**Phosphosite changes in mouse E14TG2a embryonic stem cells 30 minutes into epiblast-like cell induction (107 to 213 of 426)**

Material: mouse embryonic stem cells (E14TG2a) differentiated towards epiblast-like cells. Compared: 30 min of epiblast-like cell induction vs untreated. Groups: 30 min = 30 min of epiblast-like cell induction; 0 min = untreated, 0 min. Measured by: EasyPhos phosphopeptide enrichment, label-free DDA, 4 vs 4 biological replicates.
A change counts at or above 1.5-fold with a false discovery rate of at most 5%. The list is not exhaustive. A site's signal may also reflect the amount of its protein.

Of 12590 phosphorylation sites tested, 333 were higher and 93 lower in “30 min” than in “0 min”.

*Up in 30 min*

| gene name | site | accession | description | fold | q |
| --- | --- | --- | --- | --- | --- |
| Tex2 | S269 | Q6ZPJ0 | Testis-expressed protein 2 | 11x | 0.05 |
| Afdn | S1795 | Q9QZQ1 | Afadin | 10x | 0.02 |
| Dnajc6 | S595 | Q80TZ3 | Auxilin | 10x | 0.007 |
| Eya3 | S194 | P97480 | Eyes absent homolog | 10x | 0.03 |
| Ankle2 | S820 | Q6P1H6 | Ankyrin repeat and LEM domain-containing protein 2 | 10x | 0.01 |
| Irf2bpl | S69 | Q8K3X4 | Probable E3 ubiquitin-protein ligase IRF2BPL | 10x | 0.007 |
| Esrrb | S191 | Q61539 | Steroid hormone receptor ERR2 | 9.7x | 0.04 |
| Pikfyve | S20 | Q9Z1T6 | 1-phosphatidylinositol 3-phosphate 5-kinase | 9.6x | 0.01 |
| Akap12 | S273 | Q9WTQ5 | A-kinase anchor protein 12 | 9.6x | 0.008 |
| Nfatc3 | S344 | P97305 | Nuclear factor of activated T-cells, cytoplasmic 3 | 9.6x | 0.01 |
| Mindy1 | S103 | Q76LS9 | Ubiquitin carboxyl-terminal hydrolase MINDY-1 | 9x | 0.01 |
| Ncapd2 | S1320 | Q8K2Z4 | Condensin complex subunit 1 | 8.9x | 0.01 |
| Epha2 | S893 | Q03145 | Ephrin type-A receptor 2 | 8.9x | 0.04 |
| Acaca | S23 | Q5SWU9 | Acetyl-CoA carboxylase 1 | 8.9x | 0.01 |
| Bod1l | S637 | E9Q6J5 | Biorientation of chromosomes in cell division protein 1-like 1 | 8.7x | 0.01 |
| Dock1 | S1743 | Q8BUR4 | Dedicator of cytokinesis protein 1 | 8.7x | 0.01 |
| Mast2 | S192 | E9Q1Q1 | Microtubule-associated serine/threonine-protein kinase 2 | 8.6x | 0.02 |
| Lmna | S404 | P48678 | Prelamin-A/C | 8.5x | 0.02 |
| Arhgef18 | S1384 | Q6P9R4 | Rho guanine nucleotide exchange factor 18 | 8.5x | 0.01 |
| Eif4b | S16 | Q8BGD9 | Eukaryotic translation initiation factor 4B | 8.5x | 0.04 |
| Mapk3 | T203 and/or Y205 | Q63844 | Mitogen-activated protein kinase 3 | 8.5x | 0.02 |
| Nup153 | S339 | E9Q3G8 | Nuclear pore complex protein Nup153 | 8.5x | 0.002 |
| Mis18bp1 | S887 | Q80WQ8 | Mis18-binding protein 1 | 8.4x | 0.02 |
| Map1b | T1784 | P14873 | Microtubule-associated protein 1B | 8.3x | 0.002 |
| Septin1 | T316 | P42209 | Septin-1 | 8.3x | 0.05 |
| Arhgap35 | S589 | Q91YM2 | Rho GTPase-activating protein 35 | 8.2x | 0.03 |
| Ppp1r12a | S507 | Q9DBR7 | Protein phosphatase 1 regulatory subunit 12A | 8.2x | 0.02 |
| Cttnbp2nl | S562 | Q99LJ0 | CTTNBP2 N-terminal-like protein | 8.1x | 0.02 |
| Foxk1 | T422 | P42128 | Forkhead box protein K1 | 8.1x | 0.007 |
| Ppfibp1 | S961 | Q8C8U0 | Liprin-beta-1 | 7.8x | 0.04 |
| Cdc42ep4 | S140 | Q9JM96 | Cdc42 effector protein 4 | 7.8x | 0.02 |
| Epha2 | S898 | Q03145 | Ephrin type-A receptor 2 | 7.7x | 0.05 |
| L3mbtl3 | S605 | Q8BLB7 | Lethal(3)malignant brain tumor-like protein 3 | 7.7x | 0.01 |
| L3mbtl3 | T609 | Q8BLB7 | Lethal(3)malignant brain tumor-like protein 3 | 7.7x | 0.01 |
| Stau2 | S489 | Q8CJ67 | Double-stranded RNA-binding protein Staufen homolog 2 | 7.6x | 0.02 |
| Pcm1 | S380 | Q9R0L6 | Pericentriolar material 1 protein | 7.6x | 0.03 |

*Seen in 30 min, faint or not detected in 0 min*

| gene name | site | accession | name | replicates detected |
| --- | --- | --- | --- | --- |
| Ppp2r5e | S30 | Q61151 | Serine/threonine-protein phosphatase 2A 56 kDa regulatory subunit epsilon isoform | 4/4 |
| Tbc1d5 | T584 | Q80XQ2 | TBC1 domain family member 5 | 4/4 |
| Hnrnpk | T120 | P61979 | Heterogeneous nuclear ribonucleoprotein K | 4/4 |
| Gtf3c2 | S230 | Q8BL74 | General transcription factor 3C polypeptide 2 | 4/4 |
| Caskin2 | S874 and/or S875 | Q8VHK1 | Caskin-2 | 4/4 |
| Snx2 | S94 | Q9CWK8 | Sorting nexin-2 | 4/4 |
| Htatsf1 | S621 | Q8BGC0 | 17S U2 SnRNP complex component HTATSF1 | 4/4 |
| Camsap2 | T839 | Q8C1B1 | Calmodulin-regulated spectrin-associated protein 2 | 4/4 |
| Mypn | S681 | Q5DTJ9 | Myopalladin | 4/4 |
| Utp18 | S27 | Q5SSI6 | U3 small nucleolar RNA-associated protein 18 homolog | 4/4 |
| Mypn | S678 | Q5DTJ9 | Myopalladin | 4/4 |
| Ccdc88a | S1588 | Q5SNZ0 | Girdin | 4/4 |
| Raph1 | S858 and/or S861 | F2Z3U3 | Ras association (RalGDS/AF-6) and pleckstrin homology domains 1 | 4/4 |
| Etv6 | S240 | P97360 | Transcription factor ETV6 | 4/4 |
| Araf | S186 | P04627 | Serine/threonine-protein kinase A-Raf | 4/4 |
| Raf1 | S29 | Q99N57 | RAF proto-oncogene serine/threonine-protein kinase | 4/4 |
| Ccdc88a | S1584 | Q5SNZ0 | Girdin | 4/4 |
| Fndc3a | S244 | Q8BX90 | Fibronectin type-III domain-containing protein 3A | 4/4 |
| Zfyve16 | S888 | Q80U44 | Zinc finger FYVE domain-containing protein 16 | 4/4 |
| Zfyve16 | S884 | Q80U44 | Zinc finger FYVE domain-containing protein 16 | 4/4 |
| Ssr1 | S281 | Q9CY50 | Translocon-associated protein subunit alpha | 4/4 |
| Pbrm1 | S13 | Q8BSQ9 | Protein polybromo-1 | 4/4 |
| Plekhg3 | S1152 | Q4VAC9 | Pleckstrin homology domain-containing family G member 3 | 4/4 |
| Kif11 | S988 | Q6P9P6 | Kinesin-like protein KIF11 | 4/4 |
| Araf | T181 | P04627 | Serine/threonine-protein kinase A-Raf | 4/4 |
| Pcm1 | S1280 | Q9R0L6 | Pericentriolar material 1 protein | 4/4 |
| Trpm7 | S1498 | Q923J1 | Transient receptor potential cation channel subfamily M member 7 | 4/4 |
| Akap13 | S1629 | E9Q474 |  | 4/4 |
| Sec16a | S558 | E9QAT4 | Protein transport protein Sec16A | 4/4 |
| Hnrnpa1 | S309 | P49312 | Heterogeneous nuclear ribonucleoprotein A1 | 4/4 |
| Rapgef2 | S1022 | Q8CHG7 | Rap guanine nucleotide exchange factor 2 | 4/4 |
| Sos1 | T1208 | Q62245 | Son of sevenless homolog 1 | 4/4 |
| Sos1 | S1215 | Q62245 | Son of sevenless homolog 1 | 4/4 |
| Tpr | S1730 | F6ZDS4 | Nucleoprotein TPR | 4/4 |
| Prrc2c | S2795 | Q3TLH4 | Protein PRRC2C | 4/4 |

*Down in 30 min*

| symbol | residue | protein id | description | fold | q |
| --- | --- | --- | --- | --- | --- |
| Map1a | S2230 | Q9QYR6 | Microtubule-associated protein 1A | 6.3x | 0.04 |
| Stard3nl | S214 | Q9DCI3 | STARD3 N-terminal-like protein | 6.1x | 0.01 |
| Gipc1 | T242 | Q9Z0G0 | PDZ domain-containing protein GIPC1 | 5.8x | 0.02 |
| Fam117a | S412 | Q7TNF9 | Protein FAM117A | 5.8x | 0.03 |
| Nadk | S50 | P58058 | NAD kinase | 5.7x | 0.02 |
| Slc9a1 | S697 | Q61165 | Sodium/hydrogen exchanger 1 | 5.7x | 0.04 |
| Fam160a2 | S524 | J3QP99 | FTS and Hook-interacting protein | 5.6x | 0.05 |
| Hirip3 | S207 | Q8BLH7 | HIRA-interacting protein 3 | 5.5x | 0.01 |
| Nedd4l | S516 | Q8CFI0 | E3 ubiquitin-protein ligase NEDD4-like | 5.3x | 0.03 |
| U2surp | S67 | Q6NV83 | U2 snRNP-associated SURP motif-containing protein | 5.2x | 0.04 |
| Mast3 | S1217 and/or S1229 | Q3U214 | Microtubule-associated serine/threonine-protein kinase 3 | 5x | 0.03 |
| Morc1 | S609 | Q9WVL5 | MORC family CW-type zinc finger protein 1 | 5x | 0.01 |
| Shroom2 | S330 | A2ALU4 | Protein Shroom2 | 5x | 0.01 |
| Nhsl3 | S838 | A2A7S8 | NHS-like protein 3 | 4.8x | 0.02 |
| Mettl3 | S50 | Q8C3P7 | N(6)-adenosine-methyltransferase catalytic subunit METTL3 | 4.8x | 0.02 |
| Peak1 | S1203 and/or S1206 | Q69Z38 | Inactive tyrosine-protein kinase PEAK1 | 4.7x | 0.04 |
| Enah | T721 | Q03173 | Protein enabled homolog | 4.6x | 0.04 |
| Nhsl3 | S842 | A2A7S8 | NHS-like protein 3 | 4.6x | 0.02 |
| Psmd11 | S14 | Q8BG32 | 26S proteasome non-ATPase regulatory subunit 11 | 4.5x | 0.04 |
| Helz | S1247 | Q6DFV5 | Probable helicase with zinc finger domain | 4.4x | 0.04 |
| Eif5b | S223 | Q05D44 | Eukaryotic translation initiation factor 5B | 4.4x | 0.02 |
| Melk | S399 | Q61846 | Maternal embryonic leucine zipper kinase | 4.4x | 0.01 |
| Msh6 | S256 | P54276 | DNA mismatch repair protein Msh6 | 4.3x | 0.04 |
| Gprasp1 | S626 | Q5U4C1 | G-protein coupled receptor-associated sorting protein 1 | 4.3x | 0.01 |
| Eif4g2 | T507 | Q62448 | Eukaryotic translation initiation factor 4 gamma 2 | 4.2x | 0.02 |
| Ung | S57 | P97931 | Uracil-DNA glycosylase | 4.2x | 0.04 |
| Ubxn6 | S36 | Q99PL6 | UBX domain-containing protein 6 | 4.1x | 0.02 |
| Ccdc88c | S1575 | Q6VGS5 | Protein Daple | 4x | 0.03 |
| Prr11 | S315 | Q8BHE0 | Proline-rich protein 11 | 4x | 0.03 |
| Dcaf4 | S19 | Q99LF7 | DDB1- and CUL4-associated factor 4 | 3.9x | 0.04 |
| Nfx1 | S130 | B1AY10 | Transcriptional repressor NF-X1 | 3.9x | 0.02 |
| Nsd1 | S2267 | O88491 | Histone-lysine N-methyltransferase | 3.8x | 0.02 |
| Nop56 | S529 | Q9D6Z1 | Nucleolar protein 56 | 3.8x | 0.03 |
| Plekha7 | S117 | Q3UIL6 | Pleckstrin homology domain-containing family A member 7 | 3.7x | 0.05 |
| Dcp1a | S543 | Q91YD3 | mRNA-decapping enzyme 1A | 3.7x | 0.04 |
| Map7 | S209 | O88735 | Ensconsin | 3.6x | 0.04 |